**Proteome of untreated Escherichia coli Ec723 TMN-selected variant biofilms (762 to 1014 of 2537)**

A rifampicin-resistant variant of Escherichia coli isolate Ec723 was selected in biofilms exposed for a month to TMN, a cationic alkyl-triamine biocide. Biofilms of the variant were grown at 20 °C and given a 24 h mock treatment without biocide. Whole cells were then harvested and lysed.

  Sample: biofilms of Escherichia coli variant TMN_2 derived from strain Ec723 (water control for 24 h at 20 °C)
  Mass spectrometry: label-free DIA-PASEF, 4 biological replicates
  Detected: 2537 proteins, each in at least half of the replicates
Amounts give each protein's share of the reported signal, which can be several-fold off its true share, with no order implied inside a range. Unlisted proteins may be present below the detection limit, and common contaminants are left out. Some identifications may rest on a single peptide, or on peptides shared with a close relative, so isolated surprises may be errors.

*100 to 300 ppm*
  acrB Multidrug efflux pump subunit AcrB
  alaC Glutamate-pyruvate aminotransferase AlaC
  alr Alanine racemase, biosynthetic
  ansA L-asparaginase 1
  apaG Protein ApaG
  arcB Aerobic respiration control sensor protein ArcB
  argE Acetylornithine deacetylase
  argG Argininosuccinate synthase
  aroA 3-phosphoshikimate 1-carboxyvinyltransferase
  aroD 3-dehydroquinate dehydratase
  aroG Phospho-2-dehydro-3-deoxyheptonate aldolase, Phe-sensitive
  astA Arginine N-succinyltransferase
  astE Succinylglutamate desuccinylase
  bcsE Cyclic di-GMP binding protein BcsE
  bcsQ Cellulose biosynthesis protein BcsQ
  bepA Beta-barrel assembly-enhancing protease
  bglA 6-phospho-beta-glucosidase BglA
  can Carbonic anhydrase 2
  chaB Putative cation transport regulator ChaB
  cmoA Carboxy-S-adenosyl-L-methionine synthase
  cnoX Chaperedoxin
  coaA Pantothenate kinase
  codA Cytosine deaminase
  cysB HTH-type transcriptional regulator CysB
  cysG Siroheme synthase
  cysM Cysteine synthase B
  dadA D-amino acid dehydrogenase
  damX Cell division protein DamX
  dapE Succinyl-diaminopimelate desuccinylase
  dapF Diaminopimelate epimerase
  dbpA ATP-dependent RNA helicase DbpA
  dctA Aerobic C4-dicarboxylate transport protein
  dcuA C4-dicarboxylate transporter DcuA
  dcuC Anaerobic C4-dicarboxylate transporter DcuC
  ddlA D-alanine--D-alanine ligase A
  ddpX D-alanyl-D-alanine dipeptidase
  def Peptide deformylase
  dksA RNA polymerase-binding transcription factor DksA
  dld Quinone-dependent D-lactate dehydrogenase
  dnaA Chromosomal replication initiator protein DnaA
  dnaX DNA polymerase III subunit tau
  dosP Oxygen sensor protein DosP
  dxs 1-deoxy-D-xylulose-5-phosphate synthase
  era GTPase Era
  fabR HTH-type transcriptional repressor FabR
  fcl GDP-L-fucose synthase
  fdoG Formate dehydrogenase-O major subunit
  fhuA Ferrichrome outer membrane transporter/phage receptor
  fiu Catecholate siderophore receptor Fiu
  flgL Flagellar hook-associated protein 3
  fliM Flagellar motor switch protein FliM
  folC Dihydrofolate synthase/folylpolyglutamate synthase
  folE GTP cyclohydrolase 1
  frdC Fumarate reductase subunit C
  frmA S-(hydroxymethyl)glutathione dehydrogenase
  ftsA Cell division protein FtsA
  ftsE Cell division ATP-binding protein FtsE
  ftsX Cell division protein FtsX
  ftsY Signal recognition particle receptor FtsY
  fumA Fumarate hydratase class I, aerobic
  fumC Fumarate hydratase class II
  gabD Succinate-semialdehyde dehydrogenase [NADP(+)] GabD
  gadB Glutamate decarboxylase beta
  galK Galactokinase
  galM Aldose 1-epimerase
  gdhA NADP-specific glutamate dehydrogenase
  glgB 1,4-alpha-glucan branching enzyme GlgB
  glgP Glycogen phosphorylase
  gloB Hydroxyacylglutathione hydrolase GloB
  gloC Hydroxyacylglutathione hydrolase GloC
  glpA Anaerobic glycerol-3-phosphate dehydrogenase subunit A
  glpR Glycerol-3-phosphate regulon repressor
  glpX Fructose-1,6-bisphosphatase 1 class 2
  gltB Glutamate synthase [NADPH] large chain
  gltJ Glutamate/aspartate import permease protein GltJ
  gpmB Probable phosphoglycerate mutase GpmB
  gshA Glutamate--cysteine ligase
  gsiB Glutathione-binding protein GsiB
  hcp Hydroxylamine reductase
  hflX GTPase HflX
  hisD Histidinol dehydrogenase
  hisJ Histidine-binding periplasmic protein
  htpX Protease HtpX
  hxpB Hexitol phosphatase B
  hyaB Hydrogenase-1 large chain
  hybC Hydrogenase-2 large chain
  hybO Hydrogenase-2 small chain
  hycE Formate hydrogenlyase subunit 5
  hypB Hydrogenase maturation factor HypB
  ibaG Acid stress protein IbaG
  iclR Transcriptional repressor IclR
  ilvE Branched-chain-amino-acid aminotransferase
  iscR HTH-type transcriptional regulator IscR
  ispU Ditrans,polycis-undecaprenyl-diphosphate synthase ((2E,6E)-farnesyl-diphosphate specific)
  ivy Inhibitor of vertebrate lysozyme
  leuD 3-isopropylmalate dehydratase small subunit
  ligA DNA ligase
  lipA Lipoyl synthase
  livJ Leu/Ile/Val-binding protein
  lptB Lipopolysaccharide export system ATP-binding protein LptB
  lpxD UDP-3-O-(3-hydroxymyristoyl)glucosamine N-acyltransferase
  lpxM Lipid A biosynthesis myristoyltransferase
  lpxP Lipid A biosynthesis palmitoleoyltransferase
  ltaE Low specificity L-threonine aldolase
  malK Maltose/maltodextrin import ATP-binding protein MalK
  malM Maltose operon periplasmic protein
  mdoD Glucans biosynthesis protein D
  minE Cell division topological specificity factor
  mioC Protein MioC
  mlaA Intermembrane phospholipid transport system lipoprotein MlaA
  mnmA tRNA-specific 2-thiouridylase MnmA
  mnmG tRNA uridine 5-carboxymethylaminomethyl modification enzyme MnmG
  modE DNA-binding transcriptional dual regulator ModE
  moeA Molybdopterin molybdenumtransferase
  mpl UDP-N-acetylmuramate--L-alanyl-gamma-D-glutamyl-meso-2,6-diaminoheptandioate ligase
  mreC Cell shape-determining protein MreC
  msbA ATP-dependent lipid A-core flippase
  mscS Small-conductance mechanosensitive channel
  msrA Peptide methionine sulfoxide reductase MsrA
  msrB Peptide methionine sulfoxide reductase MsrB
  murC UDP-N-acetylmuramate--L-alanine ligase
  murD UDP-N-acetylmuramoylalanine--D-glutamate ligase
  nadC Nicotinate-nucleotide pyrophosphorylase [carboxylating]
  nagC DNA-binding transcriptional dual regulator NagC
  nagK N-acetyl-D-glucosamine kinase
  nanQ N-acetylneuraminate anomerase NanQ
  narH Respiratory nitrate reductase 1 beta chain
  nfsB Oxygen-insensitive NAD(P)H nitroreductase
  nirD Nitrite reductase (NADH) small subunit
  nlpI Lipoprotein NlpI
  nuoE NADH-quinone oxidoreductase subunit E
  orn Oligoribonuclease
  otsA Trehalose-6-phosphate synthase
  pdxJ Pyridoxine 5'-phosphate synthase
  pepA Cytosol aminopeptidase
  pepP Xaa-Pro aminopeptidase
  pitA Low-affinity inorganic phosphate transporter PitA
  plsC 1-acyl-sn-glycerol-3-phosphate acyltransferase
  potF Putrescine-binding periplasmic protein PotF
  ppk Polyphosphate kinase
  ppnN Pyrimidine/purine nucleotide 5'-monophosphate nucleosidase
  ppx Exopolyphosphatase
  pqiB Intermembrane transport protein PqiB
  prkB Probable phosphoribulokinase
  prmA Ribosomal protein L11 methyltransferase
  proA Gamma-glutamyl phosphate reductase
  proB Glutamate 5-kinase
  prpB 2-methylisocitrate lyase
  pspA Phage shock protein A
  pssA CDP-diacylglycerol--serine O-phosphatidyltransferase PssA
  ptsN Nitrogen regulatory protein
  purU Formyltetrahydrofolate deformylase
  qmcA Protein QmcA
  queE 7-carboxy-7-deazaguanine synthase
  rapA RNA polymerase-associated protein RapA
  recR Recombination protein RecR
  relA GTP pyrophosphokinase
  ribD Riboflavin biosynthesis protein RibD
  ribE 6,7-dimethyl-8-ribityllumazine synthase
  ribF Bifunctional riboflavin kinase/FMN adenylyltransferase
  rimM Ribosome maturation factor RimM
  rlmB 23S rRNA (guanosine-2'-O-)-methyltransferase RlmB
  rlmE Ribosomal RNA large subunit methyltransferase E
  rlmH Ribosomal RNA large subunit methyltransferase H
  rlmJ Ribosomal RNA large subunit methyltransferase J
  rlmL Ribosomal RNA large subunit methyltransferase K/L
  rluC Ribosomal large subunit pseudouridine synthase C
  rnc Ribonuclease 3
  rnpA Ribonuclease P protein component
  rpe Ribulose-phosphate 3-epimerase
  rph Truncated inactive ribonuclease PH
  rpoZ DNA-directed RNA polymerase subunit omega
  rseB Sigma-E factor regulatory protein RseB
  rsgA Small ribosomal subunit biogenesis GTPase RsgA
  rsmF Ribosomal RNA small subunit methyltransferase F
  rsmH Ribosomal RNA small subunit methyltransferase H
  selD Selenide, water dikinase
  serB Phosphoserine phosphatase
  speD S-adenosylmethionine decarboxylase proenzyme
  sseA 3-mercaptopyruvate sulfurtransferase
  sufC Probable ATP-dependent transporter SufC
  tar Methyl-accepting chemotaxis protein II
  tcyP L-cystine transporter TcyP
  tesB Acyl-CoA thioesterase 2
  tgt Queuine tRNA-ribosyltransferase
  thiI tRNA sulfurtransferase
  thrA Bifunctional aspartokinase/homoserine dehydrogenase 1
  treA Periplasmic trehalase
  trpA Tryptophan synthase alpha chain
  truB tRNA pseudouridine synthase B
  truD tRNA pseudouridine synthase D
  tsaD tRNA N6-adenosine threonylcarbamoyltransferase
  ubiF 3-demethoxyubiquinol 3-hydroxylase
  ucpA Oxidoreductase UcpA
  uvrA UvrABC system protein A
  uvrY Response regulator UvrY
  uxaC Uronate isomerase
  uxuA Mannonate dehydratase
  waaF Lipopolysaccharide heptosyltransferase 2
  waaG Lipopolysaccharide glucosyltransferase WaaG
  waaJ Lipopolysaccharide 1,2-glucosyltransferase
  wecE dTDP-4-amino-4,6-dideoxygalactose transaminase
  wzzB Chain length determinant protein
  wzzE ECA polysaccharide chain length modulation protein
  yaaA DNA-binding and peroxide stress resistance protein YaaA
  yaeQ Uncharacterized protein YaeQ
  yagU Inner membrane protein YagU
  yaiL Uncharacterized protein YaiL
  yajD Putative HNH nuclease YajD
  ybaB Nucleoid-associated protein YbaB
  ybaK Cys-tRNA(Pro)/Cys-tRNA(Cys) deacylase YbaK
  ybcJ Putative RNA-binding protein YbcJ
  ybiS Probable L,D-transpeptidase YbiS
  ybiU Uncharacterized protein YbiU
  yceH UPF0502 protein YceH
  yceM Putative oxidoreductase YceM
  ycfH Uncharacterized metal-dependent hydrolase YcfH
  ydcH Uncharacterized protein YdcH
  ydcY Uncharacterized protein YdcY
  ydfG NADP-dependent 3-hydroxy acid dehydrogenase YdfG
  ydfZ Putative selenoprotein YdfZ
  ydiZ Uncharacterized protein YdiZ
  ydjY Uncharacterized protein YdjY
  yeaH UPF0229 protein YeaH
  yeaY Uncharacterized lipoprotein YeaY
  yegS Lipid kinase YegS
  yehS Uncharacterized protein YehS
  yejF Uncharacterized ABC transporter ATP-binding protein YejF
  yfcD Uncharacterized Nudix hydrolase YfcD
  yfeX Dye-decolorizing peroxidase YfeX
  yfeY Uncharacterized protein YfeY
  yfhM Alpha-2-macroglobulin
  yfiH Purine nucleoside phosphorylase YfiH
  yggL Uncharacterized protein YggL
  yghU Disulfide-bond oxidoreductase YghU
  ygiB UPF0441 protein YgiB
  ygiQ UPF0313 protein YgiQ
  yhbO Protein/nucleic acid deglycase 2
  yhbS Uncharacterized N-acetyltransferase YhbS
  yhbW Luciferase-like monooxygenase
  yhcO Uncharacterized protein YhcO
  yhhW Quercetin 2,3-dioxygenase
  yhjG AsmA family protein YhjG
  yhjJ Protein YhjJ
  yiaV Inner membrane protein YiaV
  yibH Inner membrane protein YibH
  yibL Uncharacterized protein YibL
  yidA Sugar phosphatase YidA
  yihX Alpha-D-glucose 1-phosphate phosphatase YihX
  ypfH Esterase YpfH
  yqjK Uncharacterized protein YqjK
  ytfB Cell division protein YtfB
  znuA High-affinity zinc uptake system protein ZnuA